Danio rerio hace1 – E3 ubiquitin-protein ligase HACE1

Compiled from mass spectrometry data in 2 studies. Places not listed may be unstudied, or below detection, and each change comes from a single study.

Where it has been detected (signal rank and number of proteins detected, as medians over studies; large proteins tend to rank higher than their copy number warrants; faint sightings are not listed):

• larval trunk  rank 3200 of 6800 (1 study)
• PAC2 cells  rank 3900 of 6400 (1 study)

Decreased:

• day 28 (late stationary phase) vs day 4 (early exponential phase) — zebrafish PAC2 embryonic cell line cultured cells — 1.8x (n=3)